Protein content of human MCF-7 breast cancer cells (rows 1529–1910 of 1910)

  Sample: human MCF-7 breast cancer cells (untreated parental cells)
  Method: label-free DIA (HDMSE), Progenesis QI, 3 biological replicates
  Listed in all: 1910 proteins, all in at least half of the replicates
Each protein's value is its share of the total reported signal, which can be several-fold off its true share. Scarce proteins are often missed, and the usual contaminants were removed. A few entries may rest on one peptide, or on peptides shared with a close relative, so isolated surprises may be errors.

rank	gene	protein	amount (ppm)	detected in
1529	GNAO1	Guanine nucleotide-binding protein G(o) subunit alpha	64	3/3
1530	ANKRD26	Ankyrin repeat domain-containing protein 26	64	2/3
1531	CORO1B	Coronin-1B	64	2/3
1532	FGFR2	Fibroblast growth factor receptor 2	64	2/3
1533	TRAPPC8	Trafficking protein particle complex subunit 8	64	2/3
1534	CPNE7	Copine-7	64	3/3
1535	THRAP3	Thyroid hormone receptor-associated protein 3	64	2/3
1536	GAA	Lysosomal alpha-glucosidase	64	3/3
1537	EHBP1L1	EH domain-binding protein 1-like protein 1	64	2/3
1538	MYL9	Myosin regulatory light polypeptide 9	64	2/3
1539	CDK16	Cyclin-dependent kinase 16	64	3/3
1540	SRGAP2	SLIT-ROBO Rho GTPase activating protein 2	64	2/3
1541	SULT1A1	Sulfotransferase	63	3/3
1542	STOML2	Stomatin-like protein 2, mitochondrial	63	3/3
1543	PDS5A	Sister chromatid cohesion protein PDS5 homolog A	63	2/3
1544	EFHD1	EF-hand domain-containing protein D1	63	3/3
1545	ADSS2	Adenylosuccinate synthetase isozyme 2	63	2/3
1546	CA12	Carbonic anhydrase 12	63	3/3
1547	PGM2	Phosphopentomutase	62	2/3
1548	CFAP45	Cilia- and flagella-associated protein 45	62	2/3
1549	CALHM2	Calcium homeostasis modulator protein 2	62	2/3
1550	SNAP91	Clathrin coat assembly protein AP180	61	3/3
1551	CDK2	Cyclin-dependent kinase 2	61	3/3
1552	TBC1D8B	TBC1 domain family member 8B	61	2/3
1553	DRG1	Developmentally-regulated GTP-binding protein 1	61	3/3
1554	PHF3	PHD finger protein 3	61	2/3
1555	KCNH1	Voltage-gated delayed rectifier potassium channel KCNH1	61	2/3
1556	MYO1D	Unconventional myosin-Id	61	2/3
1557	SEC13	Protein SEC13 homolog	61	3/3
1558	SERPINB9	Serpin B9	61	3/3
1559	PPP3CA	Protein phosphatase 3 catalytic subunit alpha	61	3/3
1560	CTNNBL1	Beta-catenin-like protein 1	60	2/3
1561	MYO1A	Unconventional myosin-Ia	60	2/3
1562	CDC42	Cell division control protein 42 homolog	60	3/3
1563	SEMA3F	Semaphorin-3F	60	2/3
1564	EHMT1	Histone-lysine N-methyltransferase EHMT1	60	2/3
1565	RAP2A	RAP2A_ member of RAS oncogene family	60	3/3
1566	GNAT1	Guanine nucleotide-binding protein G(t) subunit alpha-1	60	3/3
1567	TNPO2	Transportin-2	60	3/3
1568	TMEM205	Transmembrane protein 205	60	3/3
1569	PPP3R2	Protein phosphatase 3 regulatory subunit B_ beta	59	3/3
1570	UQCR10	Cytochrome b-c1 complex subunit 9	59	2/3
1571	PPP1R21	Protein phosphatase 1 regulatory subunit 21	59	2/3
1572	ARHGEF1	Rho guanine nucleotide exchange factor 1	59	2/3
1573	FKBP1A	Peptidyl-prolyl cis-trans isomerase FKBP1A	59	2/3
1574	PPP3CB	Serine/threonine-protein phosphatase	59	3/3
1575	HDAC2	Histone deacetylase 2	59	2/3
1576	IRAG2	Inositol 1_4_5-triphosphate receptor associated 2	59	2/3
1577	ATP13A1	Endoplasmic reticulum transmembrane helix translocase	59	2/3
1578	SULT1A2	Sulfotransferase 1A2	59	3/3
1579	CYB5R3	Cytochrome b5 reductase 3	58	2/3
1580	DNAJC7	DnaJ homolog subfamily C member 7	58	2/3
1581	RBM25	RNA-binding protein 25	58	3/3
1582	ARL1	ADP-ribosylation factor-like protein 1	58	3/3
1583	PDE2A	cGMP-dependent 3',5'-cyclic phosphodiesterase	58	2/3
1584	KLC1	Kinesin light chain	58	2/3
1585	SMARCA5	SWI/SNF-related matrix-associated actin-dependent regulator of chromatin subfamily A member 5	57	2/3
1586	SPAG5	Sperm-associated antigen 5	57	2/3
1587	SNRPD2	Small nuclear ribonucleoprotein Sm D2	57	2/3
1588	GNAT2	G protein subunit alpha transducin 2	57	3/3
1589	ACP1	Low molecular weight phosphotyrosine protein phosphatase	57	2/3
1590	H3-7	Histone H3-7	57	2/3
1591	NOMO3	Nodal modulator 3	57	2/3
1592	PRKAG2	5'-AMP-activated protein kinase subunit gamma-2	57	3/3
1593	CPSF1	Cleavage and polyadenylation specificity factor subunit 1	57	2/3
1594	NCKAP1	Nck-associated protein 1	57	2/3
1595	CDK4	Cyclin-dependent kinase 4	56	2/3
1596	AKR1C4	Aldo-keto reductase family 1 member C4	56	2/3
1597	SPAG9	C-Jun-amino-terminal kinase-interacting protein 4	56	2/3
1598	CPNE6	Copine-6	56	3/3
1599	ZNF536	Zinc finger protein 536	56	2/3
1600	F8VP03	DUF3456 domain-containing protein	56	3/3
1601	TRPC4	Short transient receptor potential channel 4	55	2/3
1602	CTNNB1	Catenin beta-1	55	2/3
1603	SAMHD1	Deoxynucleoside triphosphate triphosphohydrolase SAMHD1	55	2/3
1604	H3-5	Histone H3.3C	55	2/3
1605	ACADM	Medium-chain specific acyl-CoA dehydrogenase, mitochondrial	55	3/3
1606	SNRPE	Small nuclear ribonucleoprotein E	55	3/3
1607	EPHA6	receptor protein-tyrosine kinase	55	3/3
1608	DDX59	Probable ATP-dependent RNA helicase DDX59	55	2/3
1609	ACTR3B	Actin-related protein 3B	55	3/3
1610	SYAP1	Synapse-associated protein 1	54	2/3
1611	CDC5L	Cell division cycle 5-like protein	54	3/3
1612	GSS	Glutathione synthetase	54	2/3
1613	GLB1	Beta-galactosidase	54	2/3
1614	CARD14	Caspase recruitment domain family member 14	54	3/3
1615	KCNH8	Voltage-gated delayed rectifier potassium channel KCNH8	54	2/3
1616	PGRMC2	Membrane-associated progesterone receptor component 2	53	3/3
1617	MTA1	Metastasis-associated protein MTA1	53	2/3
1618	UQCRFS1P1	Putative cytochrome b-c1 complex subunit Rieske-like protein 1	53	3/3
1619	NOP58	Nucleolar protein 58	53	2/3
1620	TDRD5	Tudor domain-containing protein 5	53	2/3
1621	MYLK	Myosin light chain kinase, smooth muscle	53	2/3
1622	RAP2B	Ras-related protein Rap-2b	52	3/3
1623	TBCD	Tubulin-specific chaperone D	52	2/3
1624	MCPH1	Microcephalin	52	2/3
1625	ARHGEF4	Rho guanine nucleotide exchange factor 4	52	2/3
1626	NOMO1	Nodal modulator 1	52	2/3
1627	NOMO2	BOS complex subunit NOMO2	52	2/3
1628	RPL29	Large ribosomal subunit protein eL29	52	2/3
1629	CDH13	Cadherin-13	52	2/3
1630	PTCH1	Protein patched homolog 1	52	2/3
1631	NRBP1	Nuclear receptor-binding protein	51	3/3
1632	EFCAB13	EF-hand calcium-binding domain-containing protein 13	51	2/3
1633	COPS2	COP9 signalosome complex subunit 2	51	2/3
1634	LARP1B	La ribonucleoprotein 1B	51	2/3
1635	CBX1	Chromobox 1	51	2/3
1636	PPT1	Palmitoyl-protein thioesterase 1	51	2/3
1637	SRSF9	Serine/arginine-rich splicing factor 9	51	3/3
1638	TAOK2	Serine/threonine-protein kinase TAO2	51	2/3
1639	BRIX1	Ribosome biogenesis protein BRX1 homolog	50	2/3
1640	KIF9	Kinesin-like protein KIF9	50	2/3
1641	OR1M1	Olfactory receptor 1M1	50	2/3
1642	SPCS3	Signal peptidase complex subunit 3	50	2/3
1643	MTDH	Metadherin	50	2/3
1644	RALA	Ras-related protein Ral-A	49	3/3
1645	CSRP1	Cysteine and glycine-rich protein 1	49	2/3
1646	NDNF	Protein NDNF	49	2/3
1647	CHCHD3	Coiled-coil-helix-coiled-coil-helix domain containing 3	49	2/3
1648	U3KQV3	PPM-type phosphatase domain-containing protein	49	3/3
1649	B4DLN1	cDNA FLJ60124_ highly similar to Mitochondrial dicarboxylate carrier	49	3/3
1650	COPS5	COP9 signalosome complex subunit 5	49	2/3
1651	DDX42	ATP-dependent RNA helicase DDX42	49	2/3
1652	GET3	ATPase GET3	49	3/3
1653	H3BN59	RNA helicase	48	3/3
1654	KDM4A	Lysine-specific demethylase 4A	48	2/3
1655	PGAM5	Serine/threonine-protein phosphatase PGAM5, mitochondrial	48	2/3
1656	AK3	GTP:AMP phosphotransferase AK3, mitochondrial	48	2/3
1657	CKMT1B	Creatine kinase U-type_ mitochondrial	48	3/3
1658	FKBP10	peptidylprolyl isomerase	48	3/3
1659	NMT1	Glycylpeptide N-tetradecanoyltransferase 1	48	2/3
1660	ZIM2	Zinc finger imprinted 2	48	2/3
1661	AACS	Acetoacetyl-CoA synthetase	48	2/3
1662	CPNE2	Copine-2	48	3/3
1663	ATP12A	Potassium-transporting ATPase alpha chain 2	48	2/3
1664	HEXA	Beta-hexosaminidase	48	2/3
1665	TOR1AIP1	Torsin-1A-interacting protein 1	48	2/3
1666	ASB7	Ankyrin repeat and SOCS box protein 7	47	3/3
1667	UBE2NL	Putative ubiquitin-conjugating enzyme E2 N-like	47	2/3
1668	ARL8A	ADP-ribosylation factor-like protein 8A	47	2/3
1669	NEK10	NIMA related kinase 10	47	2/3
1670	DYNC1LI1	Cytoplasmic dynein 1 light intermediate chain 1	47	2/3
1671	MYL6B	Myosin light chain 6B	47	2/3
1672	TRPV5	Transient receptor potential cation channel subfamily V member 5	46	2/3
1673	TBC1D31	TBC1 domain family member 31	46	2/3
1674	HCK	Tyrosine-protein kinase HCK	46	2/3
1675	SBDS	Ribosome maturation protein SBDS	46	2/3
1676	SAE1	SUMO1 activating enzyme subunit 1	46	3/3
1677	ACE	Angiotensin-converting enzyme	46	2/3
1678	DES	Desmin	46	2/3
1679	MAGOH	Protein mago nashi homolog	46	2/3
1680	MAGOHB	Mago homolog B_ exon junction complex subunit	46	2/3
1681	CYB5B	Cytochrome b5 type B	45	3/3
1682	GFPT2	Glutamine--fructose-6-phosphate aminotransferase [isomerizing] 2	45	2/3
1683	FGFR4	Fibroblast growth factor receptor 4	45	2/3
1684	NDUFA10	NADH dehydrogenase [ubiquinone] 1 alpha subcomplex subunit 10_ mitochondrial	45	2/3
1685	FANCB	FA complementation group B	45	2/3
1686	EPCAM	Epithelial cell adhesion molecule	45	3/3
1687	SLC25A10	Mitochondrial dicarboxylate carrier	45	2/3
1688	UBA5	Ubiquitin-like modifier-activating enzyme 5	45	2/3
1689	STUB1	E3 ubiquitin-protein ligase CHIP	44	2/3
1690	SRP72	Signal recognition particle subunit SRP72	44	2/3
1691	COG3	Conserved oligomeric Golgi complex subunit 3	44	2/3
1692	CAST	Calpastatin	44	2/3
1693	GUSB	Beta-glucuronidase	44	2/3
1694	TACSTD2	Tumor-associated calcium signal transducer 2	44	2/3
1695	UBASH3A	Ubiquitin-associated and SH3 domain-containing protein A	43	2/3
1696	RTEL1	Regulator of telomere elongation helicase 1	43	2/3
1697	CCDC136	Coiled-coil domain-containing protein 136	43	2/3
1698	CD63	CD63 molecule	43	2/3
1699	HNRNPUL1	Heterogeneous nuclear ribonucleoprotein U like 1	43	2/3
1700	POLG	DNA polymerase subunit gamma-1	42	3/3
1701	SRRM1	Serine/arginine repetitive matrix protein 1	42	3/3
1702	ABCB5	ATP-binding cassette sub-family B member 5	42	2/3
1703	MARCKSL1	MARCKS-related protein	42	3/3
1704	CNPY2	Canopy FGF signaling regulator 2	42	3/3
1705	MTCH2	Mitochondrial carrier homolog 2	41	2/3
1706	RASSF8	Ras association domain-containing protein 8	41	2/3
1707	TSNAX	Translin-associated protein X	41	2/3
1708	ATP4A	Potassium-transporting ATPase alpha chain 1	41	2/3
1709	ALDH4A1	Delta-1-pyrroline-5-carboxylate dehydrogenase, mitochondrial	40	2/3
1710	DNAJC9	DnaJ homolog subfamily C member 9	40	2/3
1711	BROX	BRO1 domain-containing protein BROX	40	3/3
1712	NAGK	N-acetyl-D-glucosamine kinase	40	2/3
1713	EMC1	ER membrane protein complex subunit 1	40	2/3
1714	FGFR3	Fibroblast growth factor receptor 3	40	2/3
1715	RPS6KA3	non-specific serine/threonine protein kinase	39	2/3
1716	DDHD2	Triacylglycerol hydrolase DDHD2	39	2/3
1717	FAM98A	Protein FAM98A	39	2/3
1718	RNPS1	RNA-binding protein with serine-rich domain 1	39	2/3
1719	ATP6V0A2	V-type proton ATPase 116 kDa subunit a 2	39	2/3
1720	SEC23B	Protein transport protein Sec23B	39	3/3
1721	AK1	Adenylate kinase isoenzyme 1	39	2/3
1722	RUSC1	RUN and SH3 domain containing 1	38	2/3
1723	COL4A2	Collagen alpha-2(IV) chain	38	2/3
1724	DDRGK1	DDRGK domain-containing protein 1	38	3/3
1725	ACBD3	Golgi resident protein GCP60	38	2/3
1726	TCEA1	Transcription elongation factor A1	38	2/3
1727	PAPOLA	Poly(A) polymerase alpha	38	2/3
1728	KRAS	KRAS proto-oncogene_ GTPase	38	3/3
1729	PLPBP	Pyridoxal phosphate homeostasis protein	38	2/3
1730	PAFAH1B3	Platelet-activating factor acetylhydrolase IB subunit alpha1	37	2/3
1731	AHNAK	Neuroblast differentiation-associated protein AHNAK	37	2/3
1732	RPS6KB1	Ribosomal protein S6 kinase beta-1	37	2/3
1733	ATP2B1	Plasma membrane calcium-transporting ATPase 1	37	2/3
1734	PPAT	Amidophosphoribosyltransferase	37	2/3
1735	MAPK9	Mitogen-activated protein kinase 9	37	2/3
1736	RPS28	Small ribosomal subunit protein eS28	37	2/3
1737	NDUFS2	NADH dehydrogenase [ubiquinone] iron-sulfur protein 2, mitochondrial	37	2/3
1738	RTEL1-TNFRSF6B	Regulator of telomere elongation helicase 1	36	2/3
1739	GRIP1	Glutamate receptor-interacting protein 1	36	2/3
1740	AKT1	RAC-alpha serine/threonine-protein kinase	36	2/3
1741	USP10	Ubiquitin carboxyl-terminal hydrolase 10	36	2/3
1742	PDCD6-AHRR	PDCD6-AHRR readthrough (NMD candidate)	36	3/3
1743	ALS2	Alsin Rho guanine nucleotide exchange factor ALS2	36	2/3
1744	A0A087WV48	Peptidylprolyl isomerase	36	2/3
1745	SIGLEC16	Sialic acid-binding Ig-like lectin 16	35	2/3
1746	EMD	Emerin	35	3/3
1747	PIR	Pirin	35	2/3
1748	NCBP1	Nuclear cap-binding protein subunit 1	34	2/3
1749	BUB3	Mitotic checkpoint protein BUB3	34	2/3
1750	EPS15L1	Epidermal growth factor receptor pathway substrate 15 like 1	34	2/3
1751	EIF4E	Eukaryotic translation initiation factor 4E	34	2/3
1752	FKBP8	Peptidyl-prolyl cis-trans isomerase FKBP8	34	2/3
1753	USP54	Ubiquitin specific peptidase 54	34	2/3
1754	ADISSP	Adipose-secreted signaling protein	33	3/3
1755	CTSA	Carboxypeptidase	33	2/3
1756	TST	Thiosulfate sulfurtransferase	33	3/3
1757	NUCKS1	Nuclear ubiquitous casein and cyclin-dependent kinase substrate 1	33	2/3
1758	BCAM	Basal cell adhesion molecule	33	3/3
1759	RAD54L	DNA repair and recombination protein RAD54-like	33	3/3
1760	VAMP7	Vesicle-associated membrane protein 7	32	2/3
1761	RBM8A	RNA-binding protein 8A	32	2/3
1762	DGKA	Diacylglycerol kinase alpha	32	3/3
1763	NMT2	Glycylpeptide N-tetradecanoyltransferase	32	2/3
1764	MPST	3-mercaptopyruvate sulfurtransferase	32	2/3
1765	HRAS	GTPase HRas	32	3/3
1766	RREB1	Ras-responsive element-binding protein 1	32	2/3
1767	PRPH	Peripherin	32	2/3
1768	ACAD9	Acyl-CoA dehydrogenase family member 9	32	2/3
1769	RPA3	Replication protein A3	31	3/3
1770	PBDC1	Protein PBDC1	31	2/3
1771	SLC7A5	Large neutral amino acids transporter small subunit 1	31	3/3
1772	UQCRB	Cytochrome b-c1 complex subunit 7	31	3/3
1773	NDUFS3	NADH dehydrogenase [ubiquinone] iron-sulfur protein 3, mitochondrial	31	2/3
1774	A0A3B3ITZ1	CXXC-type domain-containing protein	30	3/3
1775	BID	BH3-interacting domain death agonist	30	2/3
1776	STK31	Serine/threonine-protein kinase 31	30	2/3
1777	VAC14	Protein VAC14 homolog	29	2/3
1778	RPS6KA2	Ribosomal protein S6 kinase alpha-2	29	2/3
1779	ATP5PD	ATP synthase peripheral stalk subunit d, mitochondrial	29	2/3
1780	XPNPEP1	X-prolyl aminopeptidase 1	29	2/3
1781	PPP2R2A	Serine/threonine-protein phosphatase 2A 55 kDa regulatory subunit B alpha isoform	29	2/3
1782	CORO1C	Coronin	29	2/3
1783	CFAP69	Cilia- and flagella-associated protein 69	29	2/3
1784	UMPS	Uridine 5'-monophosphate synthase	29	2/3
1785	WASHC2A	WASH complex subunit 2A	28	2/3
1786	Q56UQ5	TPT1-like protein	28	2/3
1787	PTPRR	Receptor-type tyrosine-protein phosphatase R	28	2/3
1788	MARK1	non-specific serine/threonine protein kinase	28	2/3
1789	MBOAT7	Membrane-bound acylglycerophosphatidylinositol O-acyltransferase MBOAT7	27	2/3
1790	PTRH2	peptidyl-tRNA hydrolase	27	2/3
1791	NDEL1	Nuclear distribution protein nudE-like 1	27	2/3
1792	UFM1	Ubiquitin-fold modifier 1	27	2/3
1793	DPM1	Dolichol-phosphate mannosyltransferase subunit 1	27	2/3
1794	VPS29	Vacuolar protein sorting-associated protein 29	27	3/3
1795	HNRNPLL	Heterogeneous nuclear ribonucleoprotein L like	26	2/3
1796	RPL10L	Ribosomal protein uL16-like	26	2/3
1797	CLTA	Clathrin light chain A	26	2/3
1798	PLS1	Plastin-1	26	2/3
1799	K7EIP6	Uncharacterized protein	26	2/3
1800	FIS1	Mitochondrial fission 1 protein	26	3/3
1801	TTLL12	Tubulin--tyrosine ligase-like protein 12	25	2/3
1802	COPS8	COP9 signalosome complex subunit 8	25	2/3
1803	CPNE4	Copine-4	25	2/3
1804	TAF1A	TATA box-binding protein-associated factor RNA polymerase I subunit A	25	2/3
1805	ACTR3C	Actin related protein 3C	25	3/3
1806	MCTS1	Malignant T-cell-amplified sequence 1	25	3/3
1807	KPNA3	Importin subunit alpha-4	25	2/3
1808	TRIM32	E3 ubiquitin-protein ligase TRIM32	25	2/3
1809	PMPCA	Peptidase_ mitochondrial processing subunit alpha	25	2/3
1810	TSNAX-DISC1	Translin-associated protein X	24	2/3
1811	LRRC8D	Volume-regulated anion channel subunit LRRC8D	24	2/3
1812	MRPS9	Small ribosomal subunit protein uS9m	24	2/3
1813	USP13	Ubiquitin carboxyl-terminal hydrolase 13	24	2/3
1814	TDRKH	Tudor and KH domain containing	24	2/3
1815	EPB41L1	Band 4.1-like protein 1	24	3/3
1816	PPP2R5C	Serine/threonine-protein phosphatase 2A 56 kDa regulatory subunit	24	2/3
1817	AP1S1	Adaptor related protein complex 1 subunit sigma 1	24	2/3
1818	MED27	Mediator of RNA polymerase II transcription subunit 27	24	2/3
1819	PIPSL	Putative PIP5K1A and PSMD4-like protein	23	2/3
1820	FIGNL1	Fidgetin-like protein 1	23	2/3
1821	RAP1BL	Ras-related protein Rap-1b-like protein	23	2/3
1822	PAFAH1B2	Platelet-activating factor acetylhydrolase IB subunit alpha2	23	2/3
1823	ASAH1	ceramidase	23	2/3
1824	NSDHL	Sterol-4-alpha-carboxylate 3-dehydrogenase, decarboxylating	23	2/3
1825	BAX	Apoptosis regulator BAX	23	2/3
1826	GYS1	Glycogen [starch] synthase, muscle	22	2/3
1827	CCDC144A	Coiled-coil domain containing 144A	22	2/3
1828	TECR	very-long-chain enoyl-CoA reductase	22	2/3
1829	RAB21	Ras-related protein Rab-21	22	2/3
1830	IDH3B	Isocitrate dehydrogenase [NAD] subunit beta, mitochondrial	22	2/3
1831	ACTL6A	Actin-like protein 6A	22	2/3
1832	STT3B	Dolichyl-diphosphooligosaccharide--protein glycosyltransferase subunit STT3B	22	2/3
1833	PDE4A	3',5'-cyclic-AMP phosphodiesterase 4A	21	2/3
1834	NACA4P	Putative nascent polypeptide-associated complex subunit alpha-like protein	21	2/3
1835	GSTZ1	Glutathione S-transferase zeta 1	21	3/3
1836	CSNK2A2	Casein kinase 2 alpha 2	21	2/3
1837	SKIC8	Superkiller complex protein 8	21	2/3
1838	FDFT1	Squalene synthase	21	2/3
1839	AP3B2	AP-3 complex subunit beta-2	21	2/3
1840	C14orf93	Uncharacterized protein C14orf93	21	2/3
1841	PPCS	Phosphopantothenate--cysteine ligase	21	2/3
1842	OSBPL9	Oxysterol-binding protein-related protein 9	21	2/3
1843	A0A0J9YW13	RNA-binding protein 8A	21	2/3
1844	DHRS4L1	Putative dehydrogenase/reductase SDR family member 4-like 1	21	2/3
1845	NAA10	N-alpha-acetyltransferase 10	21	2/3
1846	RPRD1A	Regulation of nuclear pre-mRNA domain-containing protein	21	2/3
1847	WASHC2C	WASH complex subunit 2C	20	2/3
1848	ZC3H15	Zinc finger CCCH domain-containing protein 15	20	2/3
1849	MTA2	Metastasis-associated protein MTA2	20	2/3
1850	CFDP1	Craniofacial development protein 1	20	2/3
1851	MEMO1	Protein MEMO1	20	2/3
1852	LMTK2	Serine/threonine-protein kinase LMTK2	20	3/3
1853	SRPRB	Signal recognition particle receptor subunit beta	20	2/3
1854	PUDP	Pseudouridine-5'-phosphatase	20	2/3
1855	ZNF616	Zinc finger protein 616	20	2/3
1856	ERLIN2	Erlin	20	2/3
1857	ZNF789	Zinc finger protein 789	19	2/3
1858	PYCARD	Apoptosis-associated speck-like protein containing a CARD	19	2/3
1859	GRB2	Growth factor receptor-bound protein 2	19	2/3
1860	LOC100653049	IF rod domain-containing protein	19	2/3
1861	DTD1	D-aminoacyl-tRNA deacylase 1	19	2/3
1862	TYRO3	Tyrosine-protein kinase receptor TYRO3	19	2/3
1863	SEC61G	Protein transport protein Sec61 subunit gamma	19	3/3
1864	ARL6IP5	PRA1 family protein	18	2/3
1865	HPCAL1	Hippocalcin-like protein 1	18	2/3
1866	TAOK3	Serine/threonine-protein kinase TAO3	17	2/3
1867	RANBP6	RAN binding protein 6	17	2/3
1868	SUCLA2	Succinate-CoA ligase ADP-forming subunit beta	17	2/3
1869	APPL2	DCC-interacting protein 13-beta	17	2/3
1870	EPN3	Epsin 3	17	2/3
1871	COLGALT1	Procollagen galactosyltransferase 1	17	2/3
1872	MRTO4	mRNA turnover protein 4 homolog	16	2/3
1873	ODAD2	Outer dynein arm-docking complex subunit 2	16	2/3
1874	LRRC40	Leucine-rich repeat-containing protein 40	15	2/3
1875	ZNF761	Zinc finger protein 761	14	2/3
1876	MFSD10	Major facilitator superfamily domain containing 10	14	2/3
1877	RABEP1	Rab GTPase-binding effector protein 1	14	2/3
1878	PAWR	PRKC apoptosis WT1 regulator protein	14	2/3
1879	C4orf36	Uncharacterized protein C4orf36	14	3/3
1880	PEA15	Astrocytic phosphoprotein PEA-15	14	2/3
1881	RBSN	Rabenosyn_ RAB effector	14	2/3
1882	A0A6Q8PFP0	G1/S-specific cyclin-D2	13	2/3
1883	NPEPL1	Probable aminopeptidase NPEPL1	13	2/3
1884	PRPF4	U4/U6 small nuclear ribonucleoprotein Prp4	13	2/3
1885	ENOPH1	Enolase-phosphatase 1	13	2/3
1886	SERPINB8	Serpin family B member 8	13	2/3
1887	FBL	Fibrillarin	12	2/3
1888	AKR1C8	Aldo-keto reductase family 1 member C8	12	3/3
1889	C11orf58	Small acidic protein	12	2/3
1890	SMAP	Small acidic protein	12	2/3
1891	CHN2	Chimerin 2	12	2/3
1892	RHOB	Rho-related GTP-binding protein RhoB	12	2/3
1893	CCDC144BP	Putative coiled-coil domain-containing protein 144B	11	2/3
1894	PPP4C	Serine/threonine-protein phosphatase	11	2/3
1895	SOHLH2	Spermatogenesis- and oogenesis-specific basic helix-loop-helix-containing protein 2	10	2/3
1896	BANF1	Barrier-to-autointegration factor	10	2/3
1897	DDTL	D-dopachrome decarboxylase-like protein	10	2/3
1898	GATAD2B	GATA zinc finger domain containing 2B	9.9	2/3
1899	KLC4	Kinesin light chain 4	9.6	2/3
1900	PPP2R2C	Serine/threonine-protein phosphatase 2A 55 kDa regulatory subunit B gamma isoform	9.1	2/3
1901	CASP6	Caspase-6	7.8	2/3
1902	HPCA	Neuron-specific calcium-binding protein hippocalcin	7.6	2/3
1903	RBM23	RNA binding motif protein 23	7.6	2/3
1904	GOSR2	Golgi SNAP receptor complex member 2	7.4	2/3
1905	NCALD	Neurocalcin-delta	7.2	2/3
1906	ZNF721	Zinc finger protein 721	7	2/3
1907	E7EQ34	Golgi SNAP receptor complex member 2	6.7	2/3
1908	RORC	RAR related orphan receptor C	6.6	2/3
1909	SLC27A3	long-chain-fatty-acid--CoA ligase	5.2	2/3
1910	SPCS2	Signal peptidase complex subunit 2	2.9	2/3